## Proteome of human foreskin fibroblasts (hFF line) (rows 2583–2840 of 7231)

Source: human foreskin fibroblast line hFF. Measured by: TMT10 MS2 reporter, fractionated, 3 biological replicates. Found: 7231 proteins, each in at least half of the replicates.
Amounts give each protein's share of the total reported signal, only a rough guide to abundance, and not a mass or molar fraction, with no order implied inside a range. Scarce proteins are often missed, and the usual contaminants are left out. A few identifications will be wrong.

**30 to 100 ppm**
symbol	accession	protein name
ACAD11	Q709F0	Acyl-CoA dehydrogenase family member 11
ACBD5	Q5T8D3	Acyl-CoA-binding domain-containing protein 5
AKAP11	Q9UKA4	A-kinase anchor protein 11
AKAP17A	Q02040	A-kinase anchor protein 17A
AKAP8	O43823	A-kinase anchor protein 8
AKR1C3	P42330	Aldo-keto reductase family 1 member C3
AKT2	P31751	RAC-beta serine/threonine-protein kinase
ALDH2	P05091	Aldehyde dehydrogenase, mitochondrial
ALDOC	P09972	Fructose-bisphosphate aldolase C
ALG2	Q9H553	Alpha-1,3/1,6-mannosyltransferase ALG2
ANKRD13A	Q8IZ07	Ankyrin repeat domain-containing protein 13A
ANO6	Q4KMQ2	Anoctamin-6
AP3M1	Q9Y2T2	AP-3 complex subunit mu-1
AP3S1	Q92572	AP-3 complex subunit sigma-1
ARFGEF2	Q9Y6D5	Brefeldin A-inhibited guanine nucleotide-exchange protein 2
ARPC5L	Q9BPX5	Actin-related protein 2/3 complex subunit 5-like protein
ASH2L	Q9UBL3	Set1/Ash2 histone methyltransferase complex subunit ASH2
ATP5PB	P24539	ATP synthase peripheral stalk subunit b, mitochondrial
ATP6V1D	Q9Y5K8	V-type proton ATPase subunit D
ATP8B1	O43520	Phospholipid-transporting ATPase IC
BAZ1A	Q9NRL2	Bromodomain adjacent to zinc finger domain protein 1A
BCAS2	O75934	Pre-mRNA-splicing factor SPF27
CAPN5	O15484	Calpain-5
CASK	O14936	Peripheral plasma membrane protein CASK
CCDC86	Q9H6F5	Coiled-coil domain-containing protein 86
CCPG1	Q9ULG6	Cell cycle progression protein 1
CDYL	Q9Y232	Chromodomain Y-like protein
CENPE	Q02224	Centromere-associated protein E
CHMP2A	O43633	Charged multivesicular body protein 2a
CLPB	Q9H078	Mitochondrial disaggregase
CNOT9	Q92600	CCR4-NOT transcription complex subunit 9
CNPY2	F8VXJ7	Canopy FGF signaling regulator 2
COASY	Q13057	Bifunctional coenzyme A synthase
CPT1A	P50416	Carnitine O-palmitoyltransferase 1, liver isoform
CRYZ	Q08257	Quinone oxidoreductase
CSNK2A2	P19784	Casein kinase II subunit alpha'
CSTB	P04080	Cystatin-B
CSTF1	Q05048	Cleavage stimulation factor subunit 1
CSTF2	P33240	Cleavage stimulation factor subunit 2
CTBS	Q01459	Di-N-acetylchitobiase
CTR9	Q6PD62	RNA polymerase-associated protein CTR9 homolog
CTSL	P07711	Procathepsin L
CYRIB	Q9NUQ9	CYFIP-related Rac1 interactor B
DAB2IP	Q5VWQ8	Disabled homolog 2-interacting protein
DAP3	P51398	Small ribosomal subunit protein mS29
DARS2	Q6PI48	Aspartate--tRNA ligase, mitochondrial
DCK	P27707	Deoxycytidine kinase
DCTD	P32321	Deoxycytidylate deaminase
DCUN1D1	Q96GG9	DCN1-like protein 1
DDR2	Q16832	Discoidin domain-containing receptor 2
DDX20	Q9UHI6	Probable ATP-dependent RNA helicase DDX20
DDX47	Q9H0S4	Probable ATP-dependent RNA helicase DDX47
DDX56	Q9NY93	Probable ATP-dependent RNA helicase DDX56
DERA	Q9Y315	Deoxyribose-phosphate aldolase
DHCR24	Q15392	Delta(24)-sterol reductase
DHX37	Q8IY37	Probable ATP-dependent RNA helicase DHX37
DICER1	Q9UPY3	Endoribonuclease Dicer
DNAJB4	Q9UDY4	DnaJ homolog subfamily B member 4
DPY19L1	A0A1B0GW05	Dpy-19 like C-mannosyltransferase 1
DR1	Q01658	Protein Dr1
DVL2	O14641	Segment polarity protein dishevelled homolog DVL-2
ECT2	Q9H8V3	Protein ECT2
EEFSEC	P57772	Selenocysteine-specific elongation factor
EPS8L2	Q9H6S3	Epidermal growth factor receptor kinase substrate 8-like protein 2
EXOSC9	Q06265	Exosome complex component RRP45
FAM76A	Q8TAV0	Protein FAM76A
FDFT1	P37268	Squalene synthase
FKBP14	Q9NWM8	Peptidyl-prolyl cis-trans isomerase FKBP14
FKBP8	Q14318	Peptidyl-prolyl cis-trans isomerase FKBP8
FNTA	P49354	Protein farnesyltransferase/geranylgeranyltransferase type-1 subunit alpha
FOXRED1	Q96CU9	FAD-dependent oxidoreductase domain-containing protein 1
FRMD6	Q96NE9	FERM domain-containing protein 6
FTH1	P02794	Ferritin heavy chain
FUNDC2	Q9BWH2	FUN14 domain-containing protein 2
G3BP2	Q9UN86	Ras GTPase-activating protein-binding protein 2
GADD45GIP1	Q8TAE8	Large ribosomal subunit protein mL64
GALM	Q96C23	Galactose mutarotase
GALNT1	Q10472	Polypeptide N-acetylgalactosaminyltransferase 1
GAS6	Q14393	Growth arrest-specific protein 6
GATAD2A	Q86YP4	Transcriptional repressor p66-alpha
GFPT2	O94808	Glutamine--fructose-6-phosphate aminotransferase [isomerizing] 2
GFUS	Q13630	GDP-L-fucose synthase
GHITM	Q9H3K2	Growth hormone-inducible transmembrane protein
GLIPR2	Q9H4G4	Golgi-associated plant pathogenesis-related protein 1
GNPAT	O15228	Dihydroxyacetone phosphate acyltransferase
GOSR1	E9PCW1	Golgi SNAP receptor complex member 1
GPATCH4	Q5T3I0	G patch domain-containing protein 4
GPATCH8	Q9UKJ3	G patch domain-containing protein 8
GPHN	Q9NQX3	Gephyrin
GSDME	O60443	Gasdermin-E
GSTT2B/GSTT2	P0CG30	Glutathione S-transferase theta-2B
GTF3C4	Q9UKN8	General transcription factor 3C polypeptide 4
HACL1	Q9UJ83	2-hydroxyacyl-CoA lyase 1
HDGFL3	Q9Y3E1	Hepatoma-derived growth factor-related protein 3
HEMK2	Q9Y5N5	Methyltransferase HEMK2
HNRNPLL	Q8WVV9	Heterogeneous nuclear ribonucleoprotein L-like
HS1BP3	Q53T59	HCLS1-binding protein 3
IGFBP3	P17936	Insulin-like growth factor-binding protein 3
INA	Q16352	Alpha-internexin
INPP5A	Q14642	Inositol polyphosphate-5-phosphatase A
INPP5F	Q9Y2H2	Phosphatidylinositide phosphatase SAC2
INTS1	Q8N201	Integrator complex subunit 1
IREB2	P48200	Iron-responsive element-binding protein 2
IRF2BP1	Q8IU81	Interferon regulatory factor 2-binding protein 1
ISCU	Q9H1K1	Iron-sulfur cluster assembly enzyme ISCU
ITGA4	P13612	Integrin alpha-4
ITGB3	P05106	Integrin beta-3
JMJD1C	Q15652	Probable JmjC domain-containing histone demethylation protein 2C
KANK1	Q14678	KN motif and ankyrin repeat domain-containing protein 1
KLC4	Q9NSK0	Kinesin light chain 4
KPNA4	O00629	Importin subunit alpha-3
LARP7	Q4G0J3	La-related protein 7
LCMT1	Q9UIC8	Leucine carboxyl methyltransferase 1
LEMD3	Q9Y2U8	Inner nuclear membrane protein Man1
LLGL1	Q15334	Lethal(2) giant larvae protein homolog 1
LMF2	Q9BU23	Lipase maturation factor 2
LOX	P28300	Protein-lysine 6-oxidase
LSM14B	Q9BX40	Protein LSM14 homolog B
LUC7L	Q9NQ29	Putative RNA-binding protein Luc7-like 1
MAN1B1	Q9UKM7	Endoplasmic reticulum mannosyl-oligosaccharide 1,2-alpha-mannosidase
MAPKAPK2	P49137	MAP kinase-activated protein kinase 2
MAPKAPK3	Q16644	MAP kinase-activated protein kinase 3
MCAM	P43121	Cell surface glycoprotein MUC18
MCM3AP	O60318	Germinal-center associated nuclear protein
MED17	Q9NVC6	Mediator of RNA polymerase II transcription subunit 17
MEPCE	Q7L2J0	7SK snRNA methylphosphate capping enzyme
METTL26	Q96S19	Methyltransferase-like 26
MGA	Q8IWI9	MAX gene-associated protein
MGAT1	P26572	Alpha-1,3-mannosyl-glycoprotein 2-beta-N-acetylglucosaminyltransferase
MICAL2	O94851	[F-actin]-monooxygenase MICAL2
MINPP1	Q9UNW1	Multiple inositol polyphosphate phosphatase 1
MOCS2	O96007	Molybdopterin synthase catalytic subunit
MPHOSPH8	Q99549	M-phase phosphoprotein 8
MPST	P25325	3-mercaptopyruvate sulfurtransferase
MRPL1	Q9BYD6	Large ribosomal subunit protein uL1m
MRPL44	Q9H9J2	Large ribosomal subunit protein mL44
MRPL45	Q9BRJ2	Large ribosomal subunit protein mL45
MRPL46	Q9H2W6	Large ribosomal subunit protein mL46
MRPL9	Q9BYD2	Large ribosomal subunit protein bL9m
MTAP	Q13126	S-methyl-5'-thioadenosine phosphorylase
MTPAP	Q9NVV4	Poly(A) RNA polymerase, mitochondrial
MTR	Q99707	Methionine synthase
MVD	P53602	Diphosphomevalonate decarboxylase
MYEF2	Q9P2K5	Myelin expression factor 2
N4BP2	Q86UW6	NEDD4-binding protein 2
NFATC4	Q14934	Nuclear factor of activated T-cells, cytoplasmic 4
NHLRC2	Q8NBF2	NHL repeat-containing protein 2
NOC3L	Q8WTT2	Nucleolar complex protein 3 homolog
NQO2	P16083	Ribosyldihydronicotinamide dehydrogenase [quinone]
NT5C	Q8TCD5	5'(3')-deoxyribonucleotidase, cytosolic type
NUDCD3	Q8IVD9	NudC domain-containing protein 3
NUDT9	Q9BW91	ADP-ribose pyrophosphatase, mitochondrial
NUP107	P57740	Nuclear pore complex protein Nup107
NUP188	Q5SRE5	Nucleoporin NUP188
OAT	P04181	Ornithine aminotransferase, mitochondrial
OCIAD1	Q9NX40	OCIA domain-containing protein 1
OPLAH	O14841	5-oxoprolinase
OS9	Q13438	Protein OS-9
OTUD7B	Q6GQQ9	OTU domain-containing protein 7B
PACS1	Q6VY07	Phosphofurin acidic cluster sorting protein 1
PAFAH1B3	Q15102	Platelet-activating factor acetylhydrolase IB subunit alpha1
PAM	P19021	Peptidyl-glycine alpha-amidating monooxygenase
PCBP1	Q15365	Poly(rC)-binding protein 1
PCID2	Q5JVF3	PCI domain-containing protein 2
PHLDA1	Q8WV24	Pleckstrin homology-like domain family A member 1
PHLDA3	Q9Y5J5	Pleckstrin homology-like domain family A member 3
PLCD1	P51178	1-phosphatidylinositol 4,5-bisphosphate phosphodiesterase delta-1
POGLUT2	Q6UW63	Protein O-glucosyltransferase 2
POLD3	Q15054	DNA polymerase delta subunit 3
POLR3A	O14802	DNA-directed RNA polymerase III subunit RPC1
PPIL1	Q9Y3C6	Peptidyl-prolyl cis-trans isomerase-like 1
PPM1A	P35813	Protein phosphatase 1A
PRDX4	Q13162	Peroxiredoxin-4
PRIM2	P49643	DNA primase large subunit
PRKAG1	P54619	5'-AMP-activated protein kinase subunit gamma-1
PRNP	P04156	Major prion protein
PSMB6	P28072	Proteasome subunit beta type-6
PTP4A2	Q12974	Protein tyrosine phosphatase type IVA 2
PTPA	Q15257	Serine/threonine-protein phosphatase 2A activator
PURB	Q96QR8	Transcriptional regulator protein Pur-beta
PYCR1	P32322	Pyrroline-5-carboxylate reductase 1, mitochondrial
PYM1	Q9BRP8	Partner of Y14 and mago
RAB5A	P20339	Ras-related protein Rab-5A
RANBP3	Q9H6Z4	Ran-binding protein 3
RAPH1	Q70E73	Ras-associated and pleckstrin homology domains-containing protein 1
RBFOX2	B0QYV1	RNA binding protein fox-1 homolog
RBM12B	Q8IXT5	RNA-binding protein 12B
RBM15	Q96T37	RNA-binding protein 15
RBM39	Q14498	RNA-binding protein 39
RBM5	P52756	RNA-binding protein 5
RCN2	Q14257	Reticulocalbin-2
RDH11	Q8TC12	Retinol dehydrogenase 11
RDH14	Q9HBH5	Retinol dehydrogenase 14
RETSAT	Q6NUM9	All-trans-retinol 13,14-reductase
RGS10	O43665	Regulator of G-protein signaling 10
RPRD2	Q5VT52	Regulation of nuclear pre-mRNA domain-containing protein 2
RPTOR	Q8N122	Regulatory-associated protein of mTOR
RUFY2	Q8WXA3	RUN and FYVE domain-containing protein 2
RUFY3	Q7L099	Protein RUFY3
S100A16	Q96FQ6	Protein S100-A16
S100A3	P33764	Protein S100-A3
SCPEP1	Q9HB40	Retinoid-inducible serine carboxypeptidase
SEC61B	P60468	Protein transport protein Sec61 subunit beta
SET/SETSIP	Q01105	Protein SET
SETD2	Q9BYW2	Histone-lysine N-methyltransferase SETD2
SFXN3	Q9BWM7	Sideroflexin-3
SGCE	A0A2R8Y7Q5	Epsilon-sarcoglycan
SH3GLB1	Q9Y371	Endophilin-B1
SHC1	P29353	SHC-transforming protein 1
SHROOM3	Q8TF72	Protein Shroom3
SLC25A1	P53007	Tricarboxylate transport protein, mitochondrial
SLC27A4	Q6P1M0	Long-chain fatty acid transport protein 4
SLC4A1AP	Q9BWU0	Kanadaptin
SNRPG/SNRPGP15	P62308	Small nuclear ribonucleoprotein G
SNRPN	P63162	Small nuclear ribonucleoprotein-associated protein N
SNX27	Q96L92	Sorting nexin-27
SNX8	Q9Y5X2	Sorting nexin-8
SPAG5	Q96R06	Sperm-associated antigen 5
SPRYD4	Q8WW59	SPRY domain-containing protein 4
SRSF10	O75494	Serine/arginine-rich splicing factor 10
SRSF9	Q13242	Serine/arginine-rich splicing factor 9
SSR1	P43307	Translocon-associated protein subunit alpha
STRIP1	Q5VSL9	Striatin-interacting protein 1
STX18	Q9P2W9	Syntaxin-18
SYNRG	Q9UMZ2	Synergin gamma
SZRD1	Q7Z422	SUZ RNA-binding domain-containing
TBL1XR1	Q9BZK7	F-box-like/WD repeat-containing protein TBL1XR1
TCEAL4	Q96EI5	Transcription elongation factor A protein-like 4
TGFBR2	P37173	TGF-beta receptor type-2
THUMPD3	Q9BV44	tRNA (guanine(6)-N(2))-methyltransferase THUMP3
TNFRSF12A	Q9NP84	Tumor necrosis factor receptor superfamily member 12A
TNPO3	Q9Y5L0	Transportin-3
TPBG	Q13641	Trophoblast glycoprotein
TRAPPC9	Q96Q05	Trafficking protein particle complex subunit 9
TRIM26	Q12899	Tripartite motif-containing protein 26
TRIM32	Q13049	E3 ubiquitin-protein ligase TRIM32
TRIM33	Q9UPN9	E3 ubiquitin-protein ligase TRIM33
TRIM56	Q9BRZ2	E3 ubiquitin-protein ligase TRIM56
TRIR	Q9BQ61	Telomerase RNA component interacting RNase
TRMT10C	Q7L0Y3	tRNA methyltransferase 10 homolog C
TRMT5	Q32P41	tRNA (guanine(37)-N(1))-methyltransferase
TRMT6	Q9UJA5	tRNA (adenine(58)-N(1))-methyltransferase non-catalytic subunit TRM6
TUBG1/TUBG2	P23258	Tubulin gamma-1 chain
TUBGCP3	Q96CW5	Gamma-tubulin complex component 3
UBA5	Q9GZZ9	Ubiquitin-like modifier-activating enzyme 5
UBA7	P41226	Ubiquitin-like modifier-activating enzyme 7
UBE2K	P61086	Ubiquitin-conjugating enzyme E2 K
UBE4A	Q14139	Ubiquitin conjugation factor E4 A
UBXN4	Q92575	UBX domain-containing protein 4
UBXN6	Q9BZV1	UBX domain-containing protein 6
URGCP	Q8TCY9	Up-regulator of cell proliferation
USP4	Q13107	Ubiquitin carboxyl-terminal hydrolase 4
VAMP5	O95183	Vesicle-associated membrane protein 5
VPS18	Q9P253	Vacuolar protein sorting-associated protein 18 homolog
VPS36	Q86VN1	Vacuolar protein-sorting-associated protein 36
WDR82	Q6UXN9	WD repeat-containing protein 82
WIPI2	Q9Y4P8	WD repeat domain phosphoinositide-interacting protein 2
YTHDF3	Q7Z739	YTH domain-containing family protein 3